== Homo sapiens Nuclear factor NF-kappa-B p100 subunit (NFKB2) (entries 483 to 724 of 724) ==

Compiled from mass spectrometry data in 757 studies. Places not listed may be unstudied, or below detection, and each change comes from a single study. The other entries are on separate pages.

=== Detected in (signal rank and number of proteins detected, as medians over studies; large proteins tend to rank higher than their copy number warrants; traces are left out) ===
- HEK293 Flp-In cells [rank 5100 of 8400 (1 study)]
- medulloblastoma [rank 4800 of 7200 (1 study)]
- T-REx-293 cells [rank 5400 of 8900 (1 study)]
- iPSC-derived cardiac cells [rank 4800 of 6800 (1 study)]
- induced neurons [rank 5100 of 7800 (2 studies, 3700 to 6600)]
- leukemic stem/progenitor cells [rank 5100 of 7800 (1 study)]
- Mast97 cells [rank 5400 of 8700 (1 study)]
- iPSC-derived neuronal cells [rank 5100 of 7600 (1 study)]
- KCNR cells [rank 5900 of 8700 (1 study)]
- Merkel cell carcinoma xenograft tumor (Homo sapiens with Mus musculus) [rank 7400 of 11000 (1 study)]

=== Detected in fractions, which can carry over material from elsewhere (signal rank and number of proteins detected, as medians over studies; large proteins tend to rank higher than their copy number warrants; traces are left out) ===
- H1299 cells, nuclear inclusions [rank 390 of 3300 (1 study)]
- HEK293 cells, soluble fraction [rank 490 of 4300 (1 study)]
- primary NK cells, extracellular vesicles [rank 370 of 1700 (1 study)]
- fibroblasts, cytosol [rank 710 of 6100 (1 study)]
- HCT116 cells, cytoplasm [rank 600 of 2700 (1 study)]
- fibroblasts, cytosol (Homo sapiens with Murine respirovirus) [rank 890 of 5900 (1 study)]
- ASC52telo cells, extracellular vesicles [rank 790 of 3700 (1 study)]
- naive pluripotent stem cells, chromatin [rank 1300 of 5600 (1 study)]
- MDA-MB-231 cells, cytosol [rank 1300 of 4200 (1 study)]
- Huh7 cells, cytoplasm [rank 1500 of 5700 (1 study)]
- engineered vascular tissue, soluble extract [rank 2100 of 8100 (1 study)]
- engineered vascular tissue, ECM-enriched extract (guanidine) [rank 2100 of 7800 (1 study)]

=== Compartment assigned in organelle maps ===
- cytosol [U2OS cells, HEK293 cells, SGBS adipocytes, SGBS preadipocytes, A549 cells]

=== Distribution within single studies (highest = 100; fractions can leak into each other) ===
- pleura cancer cell lines 100, kidney cancer cell lines 97, autonomic ganglia cancer cell lines 69, haematopoietic and lymphoid cancer cell lines 69, down to bone cancer cell lines 39
- BT-549 cells 100, HCC1187 cells 96, HCC1954 cells 69, SK-BR-3 cells 64, down to MCF7 cells 38
- SUM149PT cells 100, HCC1143 cells 40, BT-20 cells 37, T47D cells 34, down to MCF7 cells 20
- BT-549 cells 100, MDA-MB-231 cells 80, MDA-MB-468 cells 65, SUM185PE cells 59, down to HCC1599 cells 40
- liver sinusoidal endothelial cells 100, hepatic stellate cells 83, Kupffer cells 47, hepatocytes 7
- foreskin fibroblasts 100, embryoid bodies 45, induced pluripotent stem cells 25
- RKO cells 100, HT-29 cells 60, induced pluripotent stem cells 39
- foreskin fibroblasts 100, embryoid bodies 98, embryonic stem cells 45
- embryoid bodies 100, foreskin fibroblasts 86, embryonic stem cells 49
- SD-1 cells 100, KG-1a cells 27, SET-2 cells 24, NB4 cells 23, down to ML-2 cells 3
- A375 cells 100, RPMI-7951 cells 51, SH-4 cells 44, G-361 cells 34, down to SK-MEL-1 cells 7
- TALL-104 cells 100, CCRF-SB cells 94, MN-60 cells 61, SUP-B15 cells 40, down to KARPAS-45 cells 21
- KYSE-270 cells 100, SU.86.86 cells 81, COR-L24 cells 71, TT cells 5
- SK-N-AS cells 100, CAL-33 cells 76, Jurkat cells 72, HEK293T cells 46
- HCT116 cells 100, U2OS cells 84, RPE1 cells 78, HEK293T cells 23
- PLC/PRF/5 cells 100, PH5CH hepatocytes 23, HLF cells 22, HuH-6 cells 20, down to SNU-182 cells 8
- NCI-H2030 cells 100, A431 cells 42, SK-MEL-2 cells 33, LPS141 cells 25, down to K562 cells 15
- Panc 10.05 cells 100, PANC-1 cells 79, SW1990 cells 60, HPAC cells 39, down to MIA PaCa-2 cells 6
- RKO cells 100, Jurkat cells 37, A549 cells 31, U2OS cells 29, down to K562 cells 3
- PLC/PRF/5 cells 100, PH5CH cells 22, HLF cells 22, Huh-6 cells 20, down to SNU-182 cells 8
- OVSAHO cells 100, JHOC-5 cells 74, NIH:OVCAR-3 cells 61, IGROV1 cells 45, down to A2780 cells 25
- MOLM-16 cells 100, K562 cells 30, NOMO-1 cells 27
- fractions of HEK293T cells: REEP5-positive ER membrane vesicles 100, microsomes 41, whole 26

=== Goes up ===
- human A1847 ovarian cancer cells; dBET6-resistant vs parental: 1.6-fold (n=4)
- human A549 cells; influenza A virus infection (18 h) vs mock: 1.9-fold (n=3)
- human A549-ACE2 cells; SARS-CoV-2 infection (24 h) vs uninfected: 1.5-fold (n=2)
- primary human brain astrocytes cultured from healthy cortical tissue; SARS-CoV-2 infection vs mock: 1.3-fold (n=3)
- primary normal human bronchial epithelial cells (NHBE) grown in culture; SARS-CoV-2 infection vs mock, both vehicle-treated: 1.6-fold (n=6)
- human BT-549 breast cancer cells vs human MCF-10A breast epithelial cells; BT-549 triple-negative breast cancer cells vs non-tumorigenic MCF-10A cells: 1.8-fold (n=9)
- human Caco-2 cells; TNFa-mix vs untreated: 4-fold (n=6)
- human Calu-3 cells; SARS-CoV-2 infection (24 h) vs mock: 1.6-fold (n=3)
- primary chronic lymphocytic leukemia B cells from peripheral blood of patients, cultured ex vivo; 12 h after BCR stimulation vs before stimulation: 2-fold (n=6)
- primary chronic lymphocytic leukemia B cells from peripheral blood of patients, cultured ex vivo; 24 h after BCR stimulation vs before stimulation: 2.7-fold (n=6)
- primary chronic lymphocytic leukemia B cells from peripheral blood of patients, cultured ex vivo; 48 h after BCR stimulation vs before stimulation: 3.3-fold (n=6)
- primary chronic lymphocytic leukemia B cells from peripheral blood of patients, cultured ex vivo; 96 h after BCR stimulation vs before stimulation: 2.4-fold (n=6)
- colon tissue from colorectal cancer patients; colorectal cancer tumor vs adjacent normal tissue: 1.7-fold (n=45)
- colon mucosa from surgical resections of humans; inflamed Crohn's disease vs non-IBD control: 1.7-fold (n=8)
- stably transduced human cultured cells; PIM3 overexpression vs empty vector control: 1.7-fold (n=3)
- embryoid bodies differentiated from human hi12 iPSCs vs human hi12 induced pluripotent stem cells; embryoid bodies vs iPSCs: 1.7-fold (n=3)
- embryoid bodies differentiated from human H9 embryonic stem cells vs human H9 embryonic stem cells; embryoid body differentiation vs undifferentiated stem cells: 1.7-fold (n=3)
- embryoid bodies differentiated from human HS980 embryonic stem cells vs human HS980 embryonic stem cells; embryoid body differentiation vs undifferentiated stem cells: 2-fold (n=3)
- subcellular fractions of human fibroblast cells; Sendai virus infection vs uninfected: 1.6-fold (n=3)
- human gingival fibroblasts cultured in vitro; HSV-1 infection 48 h vs 0 h: 1.6-fold (n=3)
- human gingival fibroblasts cultured in vitro; HSV-1 infection 72 h vs 0 h: 1.6-fold (n=3)
- human HaCaT keratinocyte cell pellets; IL-1β vs vehicle control: 3.6-fold (n=5)
- human HAP1 cells; NAA35 knockout vs wild type: 4-fold (n=4)
- human HCCLM3 hepatocellular carcinoma cells; TGFB1 (10 ng/mL, 48 h) vs untreated: 1.6-fold (n=3)
- human HEK293 Flp-In T-REx cells with tetracycline-induced KRAS-APEX2 fusion; KRAS G12D vs wild-type KRAS expression: 2.1-fold (n=3)
- human HEK293 Flp-In T-REx cells with tetracycline-induced KRAS-APEX2 fusion; KRAS G13D vs wild-type KRAS expression: 1.5-fold (n=3)
- human HEK293 cells; COX6B1 knockout vs wild type: 2.2-fold (n=3)
- human HEK293 cells; ATP5F1B knockout vs wild type: 2.2-fold (n=3)
- human HEK293 wild-type cells; hypoxia (1% O2, 1 week) vs normoxia (21% O2): 2-fold (n=3)
- human HEK293T cells; MARCHF6 knockout vs non-targeting control: 1.3-fold (n=3)
- human HFF-1 foreskin fibroblasts; HCMV infection (48 h) vs mock, in wild-type cells: 1.5-fold (n=4)
- human HFF-1 foreskin fibroblasts; HCMV infection (48 h) vs mock, in ZAP knockout cells: 1.5-fold (n=4)
- human HL-60 acute myeloid leukemia cells; venetoclax-azacitidine resistant subline vs parental: 1.6-fold (n=4)
- human HT-1080 fibrosarcoma cells; miR-940 overexpression vs control pre-miR transfection: 1.8-fold (n=4)
- human HT29 colorectal cancer cells; PHD2 and GSTP1 double knockout vs control: 1.6-fold (n=3)
- human hTERT RPE-1 retinal pigment epithelial cells; ionizing radiation-induced senescence vs proliferating cells: 1.7-fold (n=4)
- induced hepatocytes differentiated from human iPSCs in culture vs human induced pluripotent stem cells; induced hepatocytes vs iPSCs, both control: 5.8-fold (n=5)
- H9 human embryonic stem cells differentiating into induced neurons by NGN2 induction; day 1 vs day 0 of neuronal differentiation: 2-fold (n=2)
- H9 human embryonic stem cells differentiating into induced neurons by NGN2 induction; day 2 vs day 0 of neuronal differentiation: 2.1-fold (n=2)
- H9 human embryonic stem cells differentiating into induced neurons by NGN2 induction; day 4 vs day 0 of neuronal differentiation: 1.9-fold (n=2)
- H9 human embryonic stem cells differentiating into induced neurons by NGN2 induction; day 6 vs day 0 of neuronal differentiation: 2.2-fold (n=2); this study has 3 more such comparisons
- intestinal biopsies (ileum or colon) from newly diagnosed, treatment-naive patients and healthy controls; Crohn's disease vs healthy control: 2.6-fold (n=67)
- human iPSC-derived cardiomyocytes; day 60 vs day 5 of maturation, cTnC D65A mutant: 2.5-fold (n=3)
- human induced pluripotent stem cells differentiated into keratinocytes in culture; day 17 of differentiation vs day 0: 4.8-fold (n=5)
- macrophages differentiated from human induced pluripotent stem cells; IFNγ plus LPS (48 h) vs untreated: 130-fold (n=3)
- macrophages differentiated from human induced pluripotent stem cells; IFNγ plus LPS vs IL-4 (48 h): 130-fold (n=3)
- human iPSC-derived macrophages (KOLF2 line) differentiated in culture; LPS (6 h) vs unstimulated: 2-fold (n=3)
- human iPSC-derived macrophages (KOLF2 line) differentiated in culture; LPS (24 h) vs unstimulated: 2.6-fold (n=3)
- human iPSC-derived microglia-like cells; 1000 nM PTN vs untreated: 1.5-fold (n=4)
- human KOLF2.1J iPSCs differentiated into neurons in culture; day 3 of neuronal differentiation vs undifferentiated iPSCs: 1.8-fold (n=5)
- human Ff-I01 iPSCs differentiated into hepatocyte-like cells in 2D culture; day 4 of differentiation vs day 0 iPSCs: 2.2-fold (n=2)
- human Ff-I01 iPSCs differentiated into hepatocyte-like cells in 2D culture; day 7 of differentiation vs day 0 iPSCs: 1.7-fold (n=3)
- human Ff-I01 iPSCs differentiated into hepatocyte-like cells in 2D culture; day 9 of differentiation vs day 0 iPSCs: 1.4-fold (n=3)
- human Ff-I01 iPSCs differentiated into hepatocyte-like cells in 2D culture; day 21 of differentiation vs day 0 iPSCs: 1.9-fold (n=3)
- human JeKo-1 mantle cell lymphoma cells with CRISPR activation; CTL019 CAR-T cells (3 days) vs no CAR-T cells, non-targeting control: 1.8-fold (n=3)
- human Jurkat T cells; activation for 18 h vs unstimulated: 1.5-fold (n=3)
- human K029A melanoma cells; chronic BRAF-inhibitor resistant vs parental, both DMSO-treated: 1.8-fold (n=3)
- immortalized human KM155C25 skeletal muscle satellite cells; differentiation day 3 (72 h) vs proliferating myoblasts (day -1): 1.3-fold (n=3)
- immortalized human KM155C25 skeletal muscle satellite cells; differentiation day 4 (96 h) vs proliferating myoblasts (day -1): 1.6-fold (n=3)
- liver tissue from patients with hepatocellular carcinoma; hepatocellular carcinoma tumor vs adjacent non-tumor tissue: 4.6-fold (n=124)
- formalin-fixed paraffin-embedded liver tissue from patients with hepatocellular carcinoma; lymphocyte-rich hepatocellular carcinoma vs adjacent normal tissue: 1.6-fold (n=13)
- human LNCaP cells grown in charcoal-stripped serum medium; 10 nM R1881 vs ethanol vehicle: 1.8-fold (n=3)
- cultured human lung microvascular endothelial cells; TNF (24 h) vs untreated: 3.2-fold (n=3)
- human MCF10A cells; TGF-β1 (10 days) vs untreated: 1.9-fold (n=2)
- human MCF-7 breast cancer cells; FGF2 (24 h) vs control: 2-fold (n=3)
- human MCF-7 breast cancer cells; FGF4 (24 h) vs control: 2.2-fold (n=3)
- human MCF7 breast cancer cells; long-term estrogen deprivation vs parental regular medium: 1.5-fold (n=3)
- human MDA-MB-231 breast cancer cells; palbociclib (7 days) vs DMSO, in serum-containing medium: 1.9-fold (n=2)
- human MDA-MB-231 breast cancer cells; palbociclib (7 days) vs DMSO, serum-free medium for the last 24 h: 1.8-fold (n=3)
- in vitro polarized macrophages derived from blood monocytes of healthy donors; M1 polarization (LPS + IFN-gamma) vs M2 polarization (IL-4 + IL-13): 3.1-fold (n=3)
- primary human myotubes differentiated in culture from skeletal muscle myoblasts in serum-free medium; day 10 vs day 1 of differentiation, with IGF1: 1.8-fold (n=4)
- chromatin-enriched fraction of human H9 naive pluripotent stem cells; DNMT3L knockout vs wild type: 1.5-fold (n=3)
- human NCI-H1975 lung carcinoma cells; TGF-beta (24 h) vs unstimulated: 3.1-fold (n=3)
- human PaTu-8902 pancreatic cancer cells; 500 nM brequinar (7 days) vs DMSO: 1.5-fold (n=3)
- human PaTu-8902 pancreatic cancer cells; 5 uM brequinar (7 days) vs DMSO: 2.4-fold (n=3)
- human PC-3 prostate cancer cells; long-term zinc treatment vs untreated: 1.6-fold (n=3)
- human ReNcell neural stem cells differentiated into neurons; day 8 vs day 0 of neuronal induction, 2D culture: 1.7-fold (n=2)
- human ReNcell neural stem cells differentiated into neurons; day 18 vs day 0 of neuronal induction, 2D culture: 1.6-fold (n=2)
- human induced pluripotent stem cell-derived retinal pigment epithelium monolayers; 12 h after enzymatic dissociation vs undissociated monolayer: 1.3-fold (n=3)
- human SEM B-cell acute lymphoblastic leukemia cells carrying an auxin-inducible degron on CTCF; CTCF degradation by IAA (48 h) vs untreated: 1.3-fold (n=3)
- human SH-SY5Y neuroblastoma cells; heterozygous USP7 knockout vs wild type, differentiated: 2.3-fold (n=3)
- human SH-SY5Y neuroblastoma cells; FT671 vs DMSO, undifferentiated: 2.2-fold (n=3)
- human SH-SY5Y neuroblastoma cells; retinoic acid in 10% FBS for 6 days vs undifferentiated: 2.4-fold (n=3)
- human SH-SY5Y neuroblastoma cells; retinoic acid then retinoic acid plus TPA in 10% FBS for 6 days vs undifferentiated: 9.9-fold (n=3)
- human SH-SY5Y neuroblastoma cells; retinoic acid in 3% FBS for 6 days vs undifferentiated: 2.2-fold (n=3)
- human SH-SY5Y neuroblastoma cells; retinoic acid then retinoic acid plus TPA in 3% FBS for 6 days vs undifferentiated: 4.4-fold (n=3)
- human SK-HEP-1 hepatocellular carcinoma cells; 3D culture vs 2D culture: 1.5-fold (n=4)
- human SW1222 colorectal cancer cells; hypoxia vs normoxia, both at pH 6.4: 1.6-fold (n=3)
- human SW1222 colorectal cancer cells; acidic pH 6.4 vs pH 7.4, both in hypoxia: 1.7-fold (n=3)
- in vitro stimulated primary human T cells; chronic vs acute stimulation at day 6: 2.5-fold (n=3)
- in vitro stimulated primary human T cells; chronic vs acute stimulation at day 8: 1.9-fold (n=3)
- undifferentiated human THP-1 monocytic cells; 20 nm ammonium gold nanoparticles (15 µg/mL, 24 h) vs untreated: 3-fold (n=3)
- PMA-differentiated human THP-1 cells expressing dCas9-KRAB (CRISPRi); LPS (100 ng/ml, 8 h) vs unstimulated: 1.7-fold (n=6)
- PMA-differentiated human THP-1 macrophages; LPS + IFNγ (48 h) vs PBS control: 15-fold (n=4)
- PMA-differentiated human THP-1 macrophages; M1-like polarization (IFN-gamma + LPS) vs M0 macrophages: 1.5-fold (n=3)
- human U1 promonocytic cells latently infected with HIV-1; prostratin vs untreated: 2.3-fold (n=3)
- human U1 promonocytic cells latently infected with HIV-1; DON plus prostratin vs untreated: 1.4-fold (n=3)
- human U251 glioblastoma cells; 10 µM ALGERNON (72 h) vs untreated: 1.6-fold (n=3)
- human U251 glioblastoma cells under continuous temozolomide treatment; temozolomide for 3 days vs untreated: 1.7-fold (n=5)
- human U251 glioblastoma cells under continuous temozolomide treatment; temozolomide for 6 days vs untreated: 1.7-fold (n=5)
- human U937 cells; TNF (7 h) vs untreated: 5.4-fold (n=4)
- human U937 promonocytic cells; prostratin vs untreated: 1.4-fold (n=3)
- tissue-engineered human veins; reconditioning with whole blood vs decellularized: 1.5-fold (n=15)

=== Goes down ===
- human 22Rv1 prostate cancer cells vs human RWPE-1 benign prostate epithelial cells; 22Rv1 prostate cancer cells vs benign RWPE-1 cells, both in MEM: 1.6-fold (n=3)
- human 22Rv1 prostate cancer cells expressing CRISPRi; PTGES3 CRISPRi knockdown vs control sgRNA: 1.8-fold (n=3)
- human A1847 ovarian cancer cells; thalidomide-degrader-resistant vs parental: 2.2-fold (n=4)
- human A549 lung adenocarcinoma cells pre-treated with interferon alpha; RTCB knockout vs non-targeting control, both pre-treated with interferon alpha: 1.7-fold (n=4)
- human A549 lung adenocarcinoma cells; dexamethasone (1 µM, 48 h) vs untreated: 9.8-fold (n=4)
- human ASC/TERT1 adipose-derived mesenchymal stem cells carrying an empty vector; osteogenic induction for 14 days vs growth medium (day 0), mock control cells: 2.3-fold (n=3)
- human ASC/TERT1 adipose-derived mesenchymal stem cells carrying a control shRNA vector; osteogenic induction for 14 days vs growth medium (day 0), control shRNA cells: 2.7-fold (n=3)
- primary B cells isolated from human peripheral blood and cultured; EBV infection (4 days) vs uninfected: 1.4-fold (n=3)
- primary B cells isolated from human peripheral blood and cultured; EBV infection (7 days) vs uninfected: 1.4-fold (n=3)
- primary B cells isolated from human peripheral blood and cultured; EBV infection (14 days) vs uninfected: 1.3-fold (n=3)
- primary B cells isolated from human peripheral blood and cultured; EBV infection (28 days) vs uninfected: 1.5-fold (n=3)
- chronically stimulated human primary CD8+ T cells expanded in culture; TWS119 (7 µmol/L) vs DMSO: 1.5-fold (n=3)
- 10-week cortical organoids differentiated from human induced pluripotent stem cells vs human induced pluripotent stem cells (UCLiOO017-A-1 line); cortical organoids (IDMA medium) vs undifferentiated iPSCs: quantified only in iPSC (n=3)
- human neural stem cells differentiated in culture for 14 days vs human neural stem cells in culture; 14 days of differentiation (PBS) vs undifferentiated: 1.7-fold (n=3)
- human Flp-In T-REx HEK293 cells inducibly expressing V5-FLAG-tagged GCase or empty vector; E326K GCase overexpression vs empty vector: 1.3-fold (n=2)
- human HEK293T cells; cPDS vs untreated: 1.8-fold (n=5)
- human Hep3B hepatoma cells with endogenous PNPLA3 (HiBiT-tagged); PNPLA3-I148M vs wild-type PNPLA3: 1.4-fold (n=8)
- human Hep3B hepatoma cells with endogenous PNPLA3 (HiBiT-tagged); PNPLA3-I148M vs wild-type PNPLA3, both treated with oleic acid for 16 h: 1.3-fold (n=8)
- human HT-1080 cells; NCGC-6782 (1 µM, 24 h) vs DMSO: 1.6-fold (n=4)
- secretome (conditioned medium) of human Huh-7 cells; 5 uM alpha-amanitin (24 h) vs DMSO control: 1.7-fold (n=2)
- proliferative early-passage human IMR90 lung fibroblasts; Inflachromene (5 days) vs untreated: 1.8-fold (n=3)
- human hiPSC-derived Ngn2-induced neurons vs human hiPSCs; Ngn2-induced neurons (18 days) vs hiPSCs: 2.8-fold (n=2)
- human iPSC-derived cells carrying doxycycline-inducible NGN2, cultured feeder-free; day 7 of neuronal induction vs undifferentiated iPSCs: 1.5-fold (n=3)
- human induced pluripotent stem cells 201B7 vs human dermal fibroblasts HDF1388 in culture; iPSC 201B7 vs parental dermal fibroblasts: 2.1-fold (n=3)
- human induced pluripotent stem cells differentiated into keratinocytes in culture; passage 0 vs day 17 of differentiation: 2.2-fold (n=5)
- human KOLF2.1J iPSCs differentiated into neurons in culture; day 14 of neuronal differentiation vs undifferentiated iPSCs: 1.6-fold (n=5)
- human KOLF2.1J iPSCs differentiated into neurons in culture; day 21 of neuronal differentiation vs undifferentiated iPSCs: 2.4-fold (n=5)
- human KOLF2.1J iPSCs differentiated into neurons in culture; day 28 of neuronal differentiation vs undifferentiated iPSCs: quantified only in day 0 (n=5)
- human JeKo-1 mantle cell lymphoma cells with CRISPR activation; RNF19B activation vs non-targeting control: 1.6-fold (n=3)
- lysosomes isolated by Lyso-IP from human K562 CRISPRi cells (total lysosomal extract); ATP6V1E1 knockdown vs non-targeting control: 1.8-fold (n=3)
- human LNCaP prostate cancer cells vs human RWPE-1 benign prostate epithelial cells; LNCaP prostate cancer cells vs benign RWPE-1 cells, both in MEM: 1.7-fold (n=3)
- human macrophages cultured on type I collagen; M2a vs M1 polarization, both in 2D culture: 5.5-fold (n=2)
- human macrophages cultured on type I collagen; M2a vs M1 polarization, both in 3D collagen gel: 7.6-fold (n=2)
- human MCF7 breast cancer cells; STARD7 shRNA knockdown vs control shRNA: 1.5-fold (n=3)
- human MDA-MB-231 triple-negative breast cancer cells; radioresistant vs parental (radiosensitive): 2.6-fold (n=3)
- human MM.1S multiple myeloma cells; E14 (1 µM, 18 h) vs DMSO: 1.5-fold (n=4)
- primary human monocyte-derived macrophages differentiated in vitro from blood CD14+ monocytes; M2a (M-CSF, then IL-4 and IL-13) vs M1 (GM-CSF, then LPS and IFN-γ): 21-fold (n=4)
- primary human monocyte-derived macrophages differentiated in vitro from blood CD14+ monocytes; M2c (M-CSF, then IL-10) vs M1 (GM-CSF, then LPS and IFN-γ): 17-fold (n=4)
- human NB1 neuroblastoma cells; ALKAL2 with lorlatinib vs ALKAL2 alone, 24 h: 1.3-fold (n=2)
- human PANC-1 pancreatic cancer cells; RMC-7977 (168 h) vs DMSO: 1.7-fold (n=3)
- formalin-fixed paraffin-embedded pancreas tissue from people; acinar cell carcinoma vs normal: 2-fold (n=9)
- formalin-fixed paraffin-embedded pancreas tissue from people; pancreatoblastoma vs normal: 2-fold (n=9)
- human pancreatic ductal adenocarcinoma cells; sotorasib (3 days) vs DMSO: 1.7-fold (n=3)
- human RWPE-1 benign prostate epithelial cells; KSFM vs MEM culture medium in RWPE-1 cells: 1.6-fold (n=3)
- human SH-SY5Y neuroblastoma cells; differentiated vs undifferentiated, wild type: 1.6-fold (n=3)
- human SUM159 breast cancer cells; MZ1-resistant vs parental: 2.2-fold (n=4)
- human THP-1 cells; Semliki Forest virus infection vs mock: 1.6-fold (n=4)
- human naive pluripotent stem cells differentiated in 2D culture toward trophectoderm; 2% DMSO vs N2B27 medium without DMSO: 2-fold

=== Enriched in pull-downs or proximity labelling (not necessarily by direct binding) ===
- streptavidin pull-downs of BN2-labeled proteins from human cells with doxycycline-inducible APEX2-ILK; APEX2-ILK induced vs not induced: 4.6-fold (n=3)
- immunoprecipitates from DSP-crosslinked human HCT116 cells; anti-PDZD8 immunoprecipitation vs no-antibody control: 2-fold (n=3)
- immunoprecipitates from DSP-crosslinked human HCT116 cells; anti-Protrudin immunoprecipitation vs no-antibody control: 5.2-fold (n=3)
- antibody-guided proximity-labeling pull-downs from human HEK293T cells; anti-SSBP1 antibody vs control IgG: quantified only in SSBP1 antibody (n=3)
- streptavidin pull-downs of biotinylated proteins from human RKO cells expressing TurboID-TRIM52 vs streptavidin pull-downs of biotinylated proteins from human RKO cells expressing TurboID-EGFP; TurboID-TRIM52 pull-down vs TurboID-EGFP pull-down, both with epoxomicin: 14-fold (n=3)
- GFP-Trap pull-downs from transfected human RPE-1 cells; LAMTOR1-GFP pull-down vs GFP alone, in USP32 wild-type cells: quantified only in USP32 WT (n=3)
- streptavidin pull-downs from human SH-SY5Y cells stably expressing myc-APEX2-CCNF; APEX2-CCNF biotinylation with biotin-phenol vs without biotin-phenol: quantified only in with biotin-phenol (n=3)

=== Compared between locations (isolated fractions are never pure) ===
- Homo sapiens CD4+ T cells; nucleus vs cytosol, resting cells: 4.2-fold lower (n=3)
- Homo sapiens CD4+ T cells; membrane/organelle fraction vs cytosol, resting cells: 3.5-fold lower (n=3)
- laser-microdissected epithelial cells from human fallopian tube lesions and high-grade serous carcinoma; FOXJ1-positive vs FOXJ1-negative epithelium: 2-fold lower (n=25)
- Homo sapiens; fibroblasts vs iPSCs: 3.6-fold higher (n=3)
- Homo sapiens; foreskin fibroblasts vs H9 embryonic stem cells: 1.8-fold higher (n=3)
- Homo sapiens; foreskin fibroblasts vs HS980 embryonic stem cells: 1.8-fold higher (n=3)
- Homo sapiens; hepatic stellate cells vs hepatocytes: 12-fold higher (n=3)
- Homo sapiens; HepG2 cells vs PH5CH hepatocytes: 2.4-fold lower (n=3)
- Homo sapiens; HT-29 cells vs iPSCs: 1.5-fold higher (n=3)
- Homo sapiens; KURAMOCHI vs OVSAHO cells: 2.4-fold lower (n=6)
- Homo sapiens; liver sinusoidal endothelial cells vs hepatocytes: 14-fold higher (n=3)
- Homo sapiens; islets vs exocrine tissue, non-pregnant: 1.6-fold lower (n=6)
- Homo sapiens; regulatory T cells vs conventional CD4+ T cells: 1.5-fold lower (n=3)
- Homo sapiens; RKO cells vs iPSCs: 2.5-fold higher (n=3)
- Homo sapiens; fibroblast-like synoviocytes vs mesenchymal stromal cells: 2.8-fold higher (n=5)

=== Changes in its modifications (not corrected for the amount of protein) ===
- K252 acetylation (Q00653): human HAP1 cells; MS-275 (3 µM, 24 h) vs untreated: 1.4-fold higher (n=3)
- K741 acetylation (Q00653): human HAP1 cells; HDAC3 knockout with catalytically inactive HDAC3 vs wild type: 1.6-fold higher (n=3)
- S161 phosphorylation (Q00653): human BL-2 Burkitt lymphoma cells; 30 min anti-IgM stimulation vs unstimulated, both with DMSO solvent: 2.6-fold higher (n=2)
- S161 phosphorylation (Q00653): human cardiac myocytes (HCM) in culture; 10% serum (10 min) vs untreated: 3.9-fold higher (n=4)
- S161 phosphorylation (Q00653): human DLD-1 cells; 10% serum (10 min) vs untreated: 7.4-fold higher (n=4)
- S161 phosphorylation (Q00653): human ML-1 cells; 10% serum (10 min) vs untreated: 4.2-fold higher (n=4)
- S222 phosphorylation (Q00653): human 59M ovarian cancer cells; CT45 siRNA vs control siRNA, untreated: 1.8-fold lower (n=4)
- S222 phosphorylation (Q00653): human liver cancer cells; PIM3 overexpression vs control: 4.8-fold higher (n=3)
- S222 phosphorylation (Q00653): human MM.1S multiple myeloma cells; 18 nM carfilzomib (24 h) vs DMSO: 18-fold higher (n=3)
- S222 phosphorylation (Q00653): human pluripotent stem cells differentiating into cerebral organoids; 4 days vs 0 min of differentiation: 1.6-fold lower (n=4)
- S222 phosphorylation (Q00653): human pluripotent stem cells differentiating into cerebral organoids; 8 days vs 0 min of differentiation: 1.4-fold higher (n=4)
- S23 phosphorylation (Q00653): human HCT116 cells; Salmonella infection (30 min) vs uninfected: 2.5-fold higher (n=3)
- S23 phosphorylation (Q00653): human HCT116 cells; Salmonella infection (2 h) vs uninfected: 1.6-fold higher (n=3)
- S23 phosphorylation (Q00653): human liver cancer cells; PIM3 overexpression vs control: 3.1-fold higher (n=3)
- S23 phosphorylation (Q00653): human OVCAR5 ovarian cancer cells; cisplatin for 24 h vs untreated, V5-CT45 cells: 3.2-fold lower (n=4)
- S812 phosphorylation (Q00653): human BL-2 Burkitt lymphoma cells; 30 min anti-IgM stimulation vs unstimulated, both with DMSO solvent: 2.2-fold higher (n=2)
- S812 phosphorylation (Q00653): human liver cancer cells; PIM3 overexpression vs control: 2-fold higher (n=3)
- S858 phosphorylation (Q00653): human BL-2 Burkitt lymphoma cells; 30 min anti-IgM stimulation vs unstimulated, both with DMSO solvent: 4.7-fold higher (n=2)
- S858 phosphorylation (Q00653): human HaCaT cells; 10% serum (10 min) vs untreated: 53-fold higher (n=4)
- S858 phosphorylation (Q00653): human MIA PaCa-2 cells; 10% serum (10 min) vs untreated: 7.9-fold higher (n=4)
- T682 phosphorylation (Q00653): human ML-1 cells; 10% serum (10 min) vs untreated: 2-fold lower (n=4)
- Y39 phosphorylation (Q00653): human BL-2 Burkitt lymphoma cells; 30 min anti-IgM stimulation vs unstimulated, both with DMSO solvent: 1.5-fold higher (n=2)
- Y868 phosphotyrosine (Q00653): human TMD8 lymphoma cells expressing BTK; pirtobrutinib vs DMSO in BTK L528W cells: 1.6-fold lower (n=3)